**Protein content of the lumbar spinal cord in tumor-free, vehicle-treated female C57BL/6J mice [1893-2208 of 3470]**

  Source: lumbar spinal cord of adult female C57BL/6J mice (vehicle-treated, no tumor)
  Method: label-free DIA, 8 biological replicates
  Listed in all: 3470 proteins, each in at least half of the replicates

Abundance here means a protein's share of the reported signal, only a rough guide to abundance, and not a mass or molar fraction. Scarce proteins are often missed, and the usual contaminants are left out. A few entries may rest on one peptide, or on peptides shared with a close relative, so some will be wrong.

| rank | gene name | name | abundance (ppm) | found in |
| --- | --- | --- | --- | --- |
| 1893 | Rgs6 | Regulator of G-protein signaling 6 | 34 | 8/8 |
| 1894 | Me3 | NADP-dependent malic enzyme, mitochondrial | 34 | 8/8 |
| 1895 | Akt1s1 | Proline-rich AKT1 substrate 1 | 34 | 8/8 |
| 1896 | Ttc1 | Tetratricopeptide repeat protein 1 | 34 | 8/8 |
| 1897 | Acbd6 | Acyl-CoA-binding domain-containing protein 6 | 34 | 8/8 |
| 1898 | Prpsap1 | Phosphoribosyl pyrophosphate synthase-associated protein 1 | 34 | 8/8 |
| 1899 | Cryzl1 | Quinone oxidoreductase-like protein 1 | 34 | 8/8 |
| 1900 | Rangap1 | Ran GTPase-activating protein 1 | 34 | 8/8 |
| 1901 | Atg7 | Ubiquitin-like modifier-activating enzyme ATG7 | 34 | 8/8 |
| 1902 | Dmac2l | ATP synthase subunit s, mitochondrial | 34 | 8/8 |
| 1903 | Tbcel | Tubulin-specific chaperone cofactor E-like protein | 34 | 8/8 |
| 1904 | Tecpr1 | Tectonin beta-propeller repeat-containing protein 1 | 34 | 8/8 |
| 1905 | Serpina3k | Serine protease inhibitor A3K | 34 | 8/8 |
| 1906 | A1bg | Alpha-1B-glycoprotein | 34 | 6/8 |
| 1907 | Ndufb5 | NADH dehydrogenase [ubiquinone] 1 beta subcomplex subunit 5, mitochondrial | 34 | 8/8 |
| 1908 | Spta1 | Spectrin alpha chain, erythrocytic 1 | 34 | 8/8 |
| 1909 | Coq3 | Ubiquinone biosynthesis O-methyltransferase, mitochondrial | 34 | 8/8 |
| 1910 | Ech1 | Delta(3,5)-Delta(2,4)-dienoyl-CoA isomerase, mitochondrial | 33 | 8/8 |
| 1911 | Dazap1 | DAZ-associated protein 1 | 33 | 8/8 |
| 1912 | Aldob | Fructose-bisphosphate aldolase B | 33 | 5/8 |
| 1913 | Nck1 | SH2/SH3 adapter protein Nck1 | 33 | 8/8 |
| 1914 | Tns1 | Tensin-1 | 33 | 8/8 |
| 1915 | Rabggtb | Geranylgeranyl transferase type-2 subunit beta | 33 | 8/8 |
| 1916 | Cyria | CYFIP-related Rac1 interactor A | 33 | 8/8 |
| 1917 | Ykt6 | Synaptobrevin homolog YKT6 | 33 | 8/8 |
| 1918 | Slc30a3 | Probable proton-coupled zinc antiporter SLC30A3 | 33 | 8/8 |
| 1919 | Acads | Short-chain specific acyl-CoA dehydrogenase, mitochondrial | 33 | 8/8 |
| 1920 | Rap1gap2 | Rap1 GTPase-activating protein 2 | 33 | 8/8 |
| 1921 | Abi2 | Abl interactor 2 | 33 | 8/8 |
| 1922 | Chp1 | Calcineurin B homologous protein 1 | 33 | 8/8 |
| 1923 | Nploc4 | Nuclear protein localization protein 4 homolog | 33 | 8/8 |
| 1924 | Gamt | Guanidinoacetate N-methyltransferase | 33 | 8/8 |
| 1925 | Trappc10 | Trafficking protein particle complex subunit 10 | 33 | 8/8 |
| 1926 | Fam120c | Constitutive coactivator of PPAR-gamma-like protein 2 | 33 | 8/8 |
| 1927 | Gpld1 | Phosphatidylinositol-glycan-specific phospholipase D | 33 | 8/8 |
| 1928 | S100a4 | Protein S100-A4 | 33 | 8/8 |
| 1929 | Cryzl2 | Quinone oxidoreductase-like protein 2 | 33 | 8/8 |
| 1930 | Relch | RAB11-binding protein RELCH | 33 | 8/8 |
| 1931 | Csnk2a2 | Casein kinase II subunit alpha' | 33 | 8/8 |
| 1932 | Ttl | Tubulin--tyrosine ligase | 33 | 8/8 |
| 1933 | Gabrg1 | Gamma-aminobutyric acid receptor subunit gamma-1 | 33 | 8/8 |
| 1934 | Shmt2 | Serine hydroxymethyltransferase, mitochondrial | 33 | 8/8 |
| 1935 | Adam22 | Disintegrin and metalloproteinase domain-containing protein 22 | 33 | 8/8 |
| 1936 | Lamtor4 | Ragulator complex protein LAMTOR4 | 33 | 6/8 |
| 1937 | Strip1 | Striatin-interacting protein 1 | 33 | 8/8 |
| 1938 | Kif5a | Kinesin heavy chain isoform 5A | 33 | 8/8 |
| 1939 | Emc8 | ER membrane protein complex subunit 8 | 33 | 8/8 |
| 1940 | Tjp1 | Tight junction protein 1 | 32 | 8/8 |
| 1941 | Flad1 | FAD synthase | 32 | 8/8 |
| 1942 | Rmdn1 | Regulator of microtubule dynamics protein 1 | 32 | 8/8 |
| 1943 | Abhd11 | sn-1-specific diacylglycerol lipase ABHD11 | 32 | 8/8 |
| 1944 | Por | NADPH--cytochrome P450 reductase | 32 | 8/8 |
| 1945 | Tpmt | Thiopurine S-methyltransferase | 32 | 8/8 |
| 1946 | Cdc42bpa | Serine/threonine-protein kinase MRCK alpha | 32 | 8/8 |
| 1947 | Tial1 | Nucleolysin TIAR | 32 | 8/8 |
| 1948 | Serpinh1 | Serpin H1 | 32 | 8/8 |
| 1949 | Cd82 | CD82 antigen | 32 | 8/8 |
| 1950 | Flna | Filamin-A | 32 | 8/8 |
| 1951 | Ptgds | Prostaglandin-H2 D-isomerase | 32 | 8/8 |
| 1952 | Ralgapb | Ral GTPase-activating protein subunit beta | 32 | 8/8 |
| 1953 | Mrps9 | Small ribosomal subunit protein uS9m | 32 | 8/8 |
| 1954 | Dip2a | Disco-interacting protein 2 homolog A | 32 | 8/8 |
| 1955 | Rab3gap1 | Rab3 GTPase-activating protein catalytic subunit | 32 | 8/8 |
| 1956 | Tbc1d10b | TBC1 domain family member 10B | 32 | 8/8 |
| 1957 | S100a16 | Protein S100-A16 | 32 | 8/8 |
| 1958 | Copb1 | Coatomer subunit beta | 32 | 8/8 |
| 1959 | Ttc39c | Tetratricopeptide repeat protein 39C | 32 | 8/8 |
| 1960 | Arsa | Arylsulfatase A | 32 | 8/8 |
| 1961 | Pakap | PALM2-AKAP2 fusion protein | 32 | 8/8 |
| 1962 | Bmp2k | BMP-2-inducible protein kinase | 32 | 8/8 |
| 1963 | Psmc4 | 26S proteasome regulatory subunit 6B | 32 | 8/8 |
| 1964 | Psmb7 | Proteasome subunit beta type-7 | 32 | 8/8 |
| 1965 | Sardh | Sarcosine dehydrogenase, mitochondrial | 32 | 8/8 |
| 1966 | Pde1a | Dual specificity calcium/calmodulin-dependent 3',5'-cyclic nucleotide phosphodiesterase 1A | 32 | 8/8 |
| 1967 | Csnk1e | Casein kinase I isoform epsilon | 32 | 7/8 |
| 1968 | Pls1 | Plastin-1 | 32 | 8/8 |
| 1969 | Rab5c | Ras-related protein Rab-5C | 31 | 8/8 |
| 1970 | Dcun1d1 | DCN1-like protein 1 | 31 | 8/8 |
| 1971 | Snw1 | SNW domain-containing protein 1 | 31 | 8/8 |
| 1972 | Pcnp | PEST proteolytic signal-containing nuclear protein | 31 | 8/8 |
| 1973 | Ciapin1 | Anamorsin | 31 | 8/8 |
| 1974 | Hnrnpll | Heterogeneous nuclear ribonucleoprotein L-like | 31 | 8/8 |
| 1975 | Scg3 | Secretogranin-3 | 31 | 8/8 |
| 1976 | Fgf12 | Fibroblast growth factor 12 | 31 | 8/8 |
| 1977 | Rab3gap2 | Rab3 GTPase-activating protein non-catalytic subunit | 31 | 8/8 |
| 1978 | Dip2b | Disco-interacting protein 2 homolog B | 31 | 8/8 |
| 1979 | Eif4g1 | Eukaryotic translation initiation factor 4 gamma 1 | 31 | 8/8 |
| 1980 | Serpina1b | Alpha-1-antitrypsin 1-2 | 31 | 8/8 |
| 1981 | Kcna2 | Potassium voltage-gated channel subfamily A member 2 | 31 | 8/8 |
| 1982 | Abhd4 | (Lyso)-N-acylphosphatidylethanolamine lipase | 31 | 8/8 |
| 1983 | Prkra | Interferon-inducible double-stranded RNA-dependent protein kinase activator A | 31 | 8/8 |
| 1984 | Coa7 | Cytochrome c oxidase assembly factor 7 | 31 | 8/8 |
| 1985 | Eif3f | Eukaryotic translation initiation factor 3 subunit F | 31 | 8/8 |
| 1986 | Gorasp2 | Golgi reassembly-stacking protein 2 | 31 | 8/8 |
| 1987 | Nid2 | Nidogen-2 | 31 | 8/8 |
| 1988 | Tp53bp1 | TP53-binding protein 1 | 31 | 8/8 |
| 1989 | Cnbp | CCHC-type zinc finger nucleic acid binding protein | 31 | 8/8 |
| 1990 | Flnb | Filamin-B | 31 | 8/8 |
| 1991 | Nlgn2 | Neuroligin-2 | 31 | 8/8 |
| 1992 | Prkar1b | cAMP-dependent protein kinase type I-beta regulatory subunit | 31 | 8/8 |
| 1993 | Map2k2 | Dual specificity mitogen-activated protein kinase kinase 2 | 31 | 8/8 |
| 1994 | Snrpa | U1 small nuclear ribonucleoprotein A | 31 | 8/8 |
| 1995 | Dr1 | Protein Dr1 | 31 | 8/8 |
| 1996 | Gripap1 | GRIP1-associated protein 1 | 31 | 8/8 |
| 1997 | Ppil4 | Peptidyl-prolyl cis-trans isomerase-like 4 | 31 | 6/8 |
| 1998 | Hrg | Histidine-rich glycoprotein | 31 | 8/8 |
| 1999 | Coro2b | Coronin-2B | 31 | 8/8 |
| 2000 | Ndufa11 | NADH dehydrogenase [ubiquinone] 1 alpha subcomplex subunit 11 | 31 | 8/8 |
| 2001 | Cisd2 | CDGSH iron-sulfur domain-containing protein 2 | 31 | 8/8 |
| 2002 | Arhgef10 | Rho guanine nucleotide exchange factor 10 | 31 | 8/8 |
| 2003 | Mars1 | Methionine--tRNA ligase, cytoplasmic | 31 | 8/8 |
| 2004 | Hmgcl | Hydroxymethylglutaryl-CoA lyase, mitochondrial | 31 | 8/8 |
| 2005 | Ddx17 | Probable ATP-dependent RNA helicase DDX17 | 31 | 8/8 |
| 2006 | Stx6 | Syntaxin-6 | 30 | 8/8 |
| 2007 | Dnajc5 | DnaJ homolog subfamily C member 5 | 30 | 8/8 |
| 2008 | Pmch | Pro-MCH | 30 | 8/8 |
| 2009 | Vcpip1 | Deubiquitinating protein VCPIP1 | 30 | 8/8 |
| 2010 | Rfk | Riboflavin kinase | 30 | 8/8 |
| 2011 | Pten | Phosphatidylinositol 3,4,5-trisphosphate 3-phosphatase and dual-specificity protein phosphatase PTEN | 30 | 8/8 |
| 2012 | Nf1 | Neurofibromin | 30 | 8/8 |
| 2013 | Immt | MICOS complex subunit Mic60 | 30 | 8/8 |
| 2014 | Myg1 | MYG1 exonuclease | 30 | 8/8 |
| 2015 | Aimp2 | Aminoacyl tRNA synthase complex-interacting multifunctional protein 2 | 30 | 8/8 |
| 2016 | Mri1 | Methylthioribose-1-phosphate isomerase | 30 | 8/8 |
| 2017 | Tk2 | Thymidine kinase 2, mitochondrial | 30 | 8/8 |
| 2018 | QNG1 | Queuosine 5'-phosphate N-glycosylase/hydrolase | 30 | 8/8 |
| 2019 | Tmem35a | Novel acetylcholine receptor chaperone | 30 | 7/8 |
| 2020 | Fhit | Bis(5'-adenosyl)-triphosphatase | 30 | 8/8 |
| 2021 | Ppip5k2 | Inositol hexakisphosphate and diphosphoinositol-pentakisphosphate kinase 2 | 30 | 8/8 |
| 2022 | Josd2 | Josephin-2 | 30 | 8/8 |
| 2023 | Wdr13 | WD repeat-containing protein 13 | 30 | 8/8 |
| 2024 | Sarnp | SAP domain-containing ribonucleoprotein | 30 | 8/8 |
| 2025 | Abcb7 | Iron-sulfur clusters transporter ABCB7, mitochondrial | 30 | 6/8 |
| 2026 | Them6 | Protein THEM6 | 30 | 8/8 |
| 2027 | Rab31 | Ras-related protein Rab-31 | 30 | 8/8 |
| 2028 | Reep5 | Receptor expression-enhancing protein 5 | 30 | 7/8 |
| 2029 | Maged1 | Melanoma-associated antigen D1 | 30 | 8/8 |
| 2030 | Ubxn1 | UBX domain-containing protein 1 | 30 | 8/8 |
| 2031 | Arl2 | ADP-ribosylation factor-like protein 2 | 30 | 8/8 |
| 2032 | B2m | Beta-2-microglobulin | 30 | 8/8 |
| 2033 | Rcan2 | Calcipressin-2 | 30 | 8/8 |
| 2034 | Dnaja3 | DnaJ homolog subfamily A member 3, mitochondrial | 30 | 8/8 |
| 2035 | Jpt2 | Jupiter microtubule associated homolog 2 | 30 | 8/8 |
| 2036 | Mtdh | Protein LYRIC | 30 | 8/8 |
| 2037 | Dpy30 | Protein dpy-30 homolog | 30 | 8/8 |
| 2038 | Erlin2 | Erlin-2 | 30 | 8/8 |
| 2039 | Prps2 | Ribose-phosphate pyrophosphokinase 2 | 30 | 8/8 |
| 2040 | Cfap418 | Cilia- and flagella-associated protein 418 | 30 | 8/8 |
| 2041 | Gucy1b1 | Guanylate cyclase soluble subunit beta-1 | 30 | 8/8 |
| 2042 | Uqcc2 | Ubiquinol-cytochrome c reductase complex assembly factor 2 | 30 | 8/8 |
| 2043 | Esyt1 | Extended synaptotagmin-1 | 30 | 8/8 |
| 2044 | Vdac2 | Non-selective voltage-gated ion channel VDAC2 | 30 | 8/8 |
| 2045 | Arpp19 | cAMP-regulated phosphoprotein 19 | 30 | 8/8 |
| 2046 | Pik3c3 | Phosphatidylinositol 3-kinase catalytic subunit type 3 | 30 | 8/8 |
| 2047 | Dnajb6 | DnaJ homolog subfamily B member 6 | 30 | 8/8 |
| 2048 | Gpsm1 | G-protein-signaling modulator 1 | 30 | 8/8 |
| 2049 | Dek | Protein DEK | 30 | 8/8 |
| 2050 | Wdr44 | WD repeat-containing protein 44 | 30 | 8/8 |
| 2051 | Rtn4ip1 | NAD(P)H oxidoreductase RTN4IP1, mitochondrial | 30 | 8/8 |
| 2052 | Rasgrf2 | Ras-specific guanine nucleotide-releasing factor 2 | 30 | 8/8 |
| 2053 | Ap3s2 | AP-3 complex subunit sigma-2 | 30 | 8/8 |
| 2054 | Vps4a | Vacuolar protein sorting-associated protein 4A | 30 | 8/8 |
| 2055 | Cdh13 | Cadherin-13 | 30 | 8/8 |
| 2056 | Lsamp | Limbic system-associated membrane protein | 30 | 8/8 |
| 2057 | Cdk14 | Cyclin-dependent kinase 14 | 30 | 8/8 |
| 2058 | Ggps1 | Geranylgeranyl pyrophosphate synthase | 30 | 8/8 |
| 2059 | Rpl23 | Large ribosomal subunit protein uL14 | 30 | 8/8 |
| 2060 | Sos1 | Son of sevenless homolog 1 | 29 | 8/8 |
| 2061 | Rragb | Ras-related GTP-binding protein B | 29 | 8/8 |
| 2062 | Eif3i | Eukaryotic translation initiation factor 3 subunit I | 29 | 8/8 |
| 2063 | Nudt5 | ADP-sugar pyrophosphatase | 29 | 8/8 |
| 2064 | Cep170 | Centrosomal protein of 170 kDa | 29 | 8/8 |
| 2065 | Tpm2 | Tropomyosin beta chain | 29 | 8/8 |
| 2066 | Gdap1 | Ganglioside-induced differentiation-associated protein 1 | 29 | 8/8 |
| 2067 | Nudcd3 | NudC domain-containing protein 3 | 29 | 8/8 |
| 2068 | Rgs7bp | Regulator of G-protein signaling 7-binding protein | 29 | 8/8 |
| 2069 | Epn2 | Epsin-2 | 29 | 8/8 |
| 2070 | Ttc7b | Tetratricopeptide repeat protein 7B | 29 | 8/8 |
| 2071 | Eif3c | Eukaryotic translation initiation factor 3 subunit C | 29 | 8/8 |
| 2072 | Ap3m1 | AP-3 complex subunit mu-1 | 29 | 8/8 |
| 2073 | Bsn | Protein bassoon | 29 | 8/8 |
| 2074 | Uap1 | UDP-N-acetylhexosamine pyrophosphorylase | 29 | 8/8 |
| 2075 | Ppfia3 | Liprin-alpha-3 | 29 | 8/8 |
| 2076 | Hdgf | Hepatoma-derived growth factor | 29 | 8/8 |
| 2077 | Eif2b5 | Translation initiation factor eIF2B subunit epsilon | 29 | 8/8 |
| 2078 | RO60 | RNA-binding protein Ro60 | 29 | 8/8 |
| 2079 | Naa35 | N-alpha-acetyltransferase 35, NatC auxiliary subunit | 29 | 6/8 |
| 2080 | Lgmn | Legumain | 29 | 8/8 |
| 2081 | Uckl1 | Uridine-cytidine kinase-like 1 | 29 | 8/8 |
| 2082 | Atg4b | Cysteine protease ATG4B | 29 | 8/8 |
| 2083 | Slc27a4 | Long-chain fatty acid transport protein 4 | 29 | 8/8 |
| 2084 | Gmpr2 | GMP reductase 2 | 29 | 8/8 |
| 2085 | Armc6 | Armadillo repeat-containing protein 6 | 29 | 8/8 |
| 2086 | Huwe1 | E3 ubiquitin-protein ligase HUWE1 | 29 | 8/8 |
| 2087 | Cyth3/Cyth2/Cyth1 | Cytohesin-3 | 29 | 8/8 |
| 2088 | Ptges2 | Prostaglandin E synthase 2 | 29 | 8/8 |
| 2089 | Sh2b1 | SH2B adapter protein 1 | 29 | 8/8 |
| 2090 | Ctnnd2 | Catenin delta-2 | 29 | 8/8 |
| 2091 | Emc2 | ER membrane protein complex subunit 2 | 29 | 8/8 |
| 2092 | Manf | Mesencephalic astrocyte-derived neurotrophic factor | 29 | 8/8 |
| 2093 | Mvk | Mevalonate kinase | 29 | 8/8 |
| 2094 | Cad | Multifunctional protein CAD | 29 | 8/8 |
| 2095 | Arih1 | E3 ubiquitin-protein ligase ARIH1 | 29 | 8/8 |
| 2096 | Rpl37a | Large ribosomal subunit protein eL43 | 29 | 8/8 |
| 2097 | Drg2 | Developmentally-regulated GTP-binding protein 2 | 29 | 8/8 |
| 2098 | Bcat2 | Branched-chain-amino-acid aminotransferase, mitochondrial | 29 | 8/8 |
| 2099 | Mtres1 | Mitochondrial transcription rescue factor 1 | 29 | 7/8 |
| 2100 | Nudt14 | Uridine diphosphate glucose pyrophosphatase NUDT14 | 29 | 7/8 |
| 2101 | Otud6b | Deubiquitinase OTUD6B | 29 | 8/8 |
| 2102 | Aplp1 | Amyloid beta precursor like protein 1 | 29 | 8/8 |
| 2103 | Dlg3 | Disks large homolog 3 | 29 | 8/8 |
| 2104 | Slc38a3 | Sodium-coupled neutral amino acid transporter 3 | 29 | 8/8 |
| 2105 | Tmx3 | Protein disulfide-isomerase TMX3 | 29 | 8/8 |
| 2106 | Q9D9H8 | Mitochondrial protein C2orf69 homolog | 29 | 8/8 |
| 2107 | Isyna1 | Inositol-3-phosphate synthase 1 | 28 | 8/8 |
| 2108 | Faf2 | FAS-associated factor 2 | 28 | 8/8 |
| 2109 | Scoc | Short coiled-coil protein | 28 | 8/8 |
| 2110 | Afg3l2 | Mitochondrial inner membrane m-AAA protease component AFG3L2 | 28 | 7/8 |
| 2111 | Alcam | CD166 antigen | 28 | 8/8 |
| 2112 | Raet1c/Raet1e | Retinoic acid early-inducible protein 1-gamma | 28 | 6/8 |
| 2113 | Gaa | Lysosomal alpha-glucosidase | 28 | 8/8 |
| 2114 | Mtx2 | Metaxin-2 | 28 | 8/8 |
| 2115 | Clasp1 | CLIP-associating protein 1 | 28 | 8/8 |
| 2116 | Metap2 | Methionine aminopeptidase 2 | 28 | 8/8 |
| 2117 | Dtd2 | D-aminoacyl-tRNA deacylase 2 | 28 | 8/8 |
| 2118 | Sez6l2 | Seizure 6-like protein 2 | 28 | 8/8 |
| 2119 | Flii | Protein flightless-1 homolog | 28 | 8/8 |
| 2120 | Arap1 | Arf-GAP with Rho-GAP domain, ANK repeat and PH domain-containing protein 1 | 28 | 6/8 |
| 2121 | Tnnc2 | Troponin C, skeletal muscle | 28 | 8/8 |
| 2122 | Dcun1d2 | DCN1-like protein 2 | 28 | 8/8 |
| 2123 | Lamp5 | Lysosome-associated membrane glycoprotein 5 | 28 | 8/8 |
| 2124 | Iars1 | Isoleucine--tRNA ligase, cytoplasmic | 28 | 8/8 |
| 2125 | Crppa | D-ribitol-5-phosphate cytidylyltransferase | 28 | 8/8 |
| 2126 | Capg | Macrophage-capping protein | 28 | 8/8 |
| 2127 | Jpt1 | Jupiter microtubule associated homolog 1 | 28 | 8/8 |
| 2128 | Tbcc | Tubulin-specific chaperone C | 28 | 8/8 |
| 2129 | Gdpd1 | Lysophospholipase D GDPD1 | 28 | 8/8 |
| 2130 | Nfs1 | Cysteine desulfurase | 28 | 8/8 |
| 2131 | Oplah | 5-oxoprolinase | 28 | 8/8 |
| 2132 | Lzic | Protein LZIC | 28 | 8/8 |
| 2133 | Vps45 | Vacuolar protein sorting-associated protein 45 | 28 | 8/8 |
| 2134 | Znrd2 | Protein ZNRD2 | 28 | 8/8 |
| 2135 | Ssb | Lupus La protein homolog | 28 | 8/8 |
| 2136 | Fbp1 | Fructose-1,6-bisphosphatase 1 | 28 | 6/8 |
| 2137 | Pcyt1a | Choline-phosphate cytidylyltransferase A | 28 | 8/8 |
| 2138 | Slc25a22 | Mitochondrial glutamate carrier 1 | 28 | 8/8 |
| 2139 | Pak3 | Serine/threonine-protein kinase PAK 3 | 28 | 8/8 |
| 2140 | Apba1 | Amyloid-beta A4 precursor protein-binding family A member 1 | 28 | 8/8 |
| 2141 | Stat3 | Signal transducer and activator of transcription 3 | 28 | 8/8 |
| 2142 | Snx6 | Sorting nexin-6 | 28 | 8/8 |
| 2143 | Diras2 | GTP-binding protein Di-Ras2 | 28 | 8/8 |
| 2144 | U2af1 | Splicing factor U2AF 35 kDa subunit | 28 | 8/8 |
| 2145 | Letm1 | Mitochondrial proton/calcium exchanger protein | 28 | 8/8 |
| 2146 | Lsm5 | U6 snRNA-associated Sm-like protein LSm5 | 28 | 8/8 |
| 2147 | Ube4a | Ubiquitin conjugation factor E4 A | 28 | 8/8 |
| 2148 | Igbp1 | Immunoglobulin-binding protein 1 | 28 | 8/8 |
| 2149 | Slc25a12 | Electrogenic aspartate/glutamate antiporter SLC25A12, mitochondrial | 28 | 8/8 |
| 2150 | Camk4 | Calcium/calmodulin-dependent protein kinase type IV | 28 | 8/8 |
| 2151 | Ache | Acetylcholinesterase | 28 | 8/8 |
| 2152 | Nup93 | Nuclear pore complex protein Nup93 | 28 | 8/8 |
| 2153 | Ncam2 | Neural cell adhesion molecule 2 | 27 | 8/8 |
| 2154 | Nmt1 | Glycylpeptide N-tetradecanoyltransferase 1 | 27 | 8/8 |
| 2155 | Nrdc | Nardilysin | 27 | 8/8 |
| 2156 | Ppp1r1a | Protein phosphatase 1 regulatory subunit 1A | 27 | 7/8 |
| 2157 | Lars1 | Leucine--tRNA ligase, cytoplasmic | 27 | 8/8 |
| 2158 | Ppif | Peptidyl-prolyl cis-trans isomerase F, mitochondrial | 27 | 8/8 |
| 2159 | Clec2l | C-type lectin domain family 2 member L | 27 | 8/8 |
| 2160 | Stxbp3 | Syntaxin-binding protein 3 | 27 | 8/8 |
| 2161 | Traf3 | TNF receptor-associated factor 3 | 27 | 8/8 |
| 2162 | Ppp4c | Serine/threonine-protein phosphatase 4 catalytic subunit | 27 | 8/8 |
| 2163 | Vwa8 | von Willebrand factor A domain-containing protein 8 | 27 | 8/8 |
| 2164 | Coro6 | Coronin-6 | 27 | 8/8 |
| 2165 | Adpgk | ADP-dependent glucokinase | 27 | 8/8 |
| 2166 | Fbxo22 | F-box only protein 22 | 27 | 8/8 |
| 2167 | Ahi1 | Jouberin | 27 | 8/8 |
| 2168 | Ehd4 | EH domain-containing protein 4 | 27 | 8/8 |
| 2169 | Tmem163 | Transmembrane protein 163 | 27 | 8/8 |
| 2170 | Cdh2 | Cadherin-2 | 27 | 8/8 |
| 2171 | L2hgdh | L-2-hydroxyglutarate dehydrogenase, mitochondrial | 27 | 8/8 |
| 2172 | Abraxas2 | BRISC complex subunit Abraxas 2 | 27 | 8/8 |
| 2173 | Pcyox1 | Prenylcysteine oxidase 1 | 27 | 8/8 |
| 2174 | Srsf5 | Serine/arginine-rich splicing factor 5 | 27 | 8/8 |
| 2175 | Trmt112 | Multifunctional methyltransferase subunit TRM112-like protein | 27 | 8/8 |
| 2176 | D3Ertd751e | UPF0462 protein C4orf33 homolog | 27 | 8/8 |
| 2177 | Slc12a9 | Solute carrier family 12 member 9 | 27 | 7/8 |
| 2178 | Fbxo7 | F-box only protein 7 | 27 | 8/8 |
| 2179 | Slc7a5 | Large neutral amino acids transporter small subunit 1 | 27 | 8/8 |
| 2180 | Plg | Plasminogen | 27 | 8/8 |
| 2181 | Hook3 | Protein Hook homolog 3 | 27 | 8/8 |
| 2182 | Wdr47 | WD repeat-containing protein 47 | 27 | 8/8 |
| 2183 | Brsk1 | Serine/threonine-protein kinase BRSK1 | 27 | 8/8 |
| 2184 | Magoh/Magohb | Protein mago nashi homolog | 27 | 8/8 |
| 2185 | Aif1l | Allograft inflammatory factor 1-like | 27 | 8/8 |
| 2186 | Reep2 | Receptor expression-enhancing protein 2 | 27 | 8/8 |
| 2187 | Limch1 | LIM and calponin homology domains-containing protein 1 | 27 | 8/8 |
| 2188 | Ogn | Mimecan | 27 | 8/8 |
| 2189 | Clybl | Citramalyl-CoA lyase, mitochondrial | 27 | 8/8 |
| 2190 | Ank3 | Ankyrin-3 | 27 | 8/8 |
| 2191 | Acadsb | Short/branched chain specific acyl-CoA dehydrogenase, mitochondrial | 27 | 8/8 |
| 2192 | Acad10 | Acyl-CoA dehydrogenase family member 10 | 27 | 8/8 |
| 2193 | Gpcpd1 | Glycerophosphocholine phosphodiesterase GPCPD1 | 27 | 8/8 |
| 2194 | Ranbp3 | Ran-binding protein 3 | 27 | 8/8 |
| 2195 | Fxr2 | RNA-binding protein FXR2 | 27 | 8/8 |
| 2196 | Fsd1 | Fibronectin type III and SPRY domain-containing protein 1 | 27 | 8/8 |
| 2197 | Smpd1 | Sphingomyelin phosphodiesterase | 27 | 8/8 |
| 2198 | Rps17 | Small ribosomal subunit protein eS17 | 27 | 8/8 |
| 2199 | Mycbp | c-Myc-binding protein | 27 | 8/8 |
| 2200 | Tmem167a | Protein kish-A | 26 | 8/8 |
| 2201 | Madd | MAP kinase-activating death domain protein | 26 | 8/8 |
| 2202 | Wdr20 | WD repeat-containing protein 20 | 26 | 6/8 |
| 2203 | Fmnl1 | Formin-like protein 1 | 26 | 8/8 |
| 2204 | Strn3 | Striatin-3 | 26 | 8/8 |
| 2205 | Txn2 | Thioredoxin, mitochondrial | 26 | 8/8 |
| 2206 | Gga1 | ADP-ribosylation factor-binding protein GGA1 | 26 | 8/8 |
| 2207 | Itsn1 | Intersectin-1 | 26 | 8/8 |
| 2208 | Trappc5 | Trafficking protein particle complex subunit 5 | 26 | 8/8 |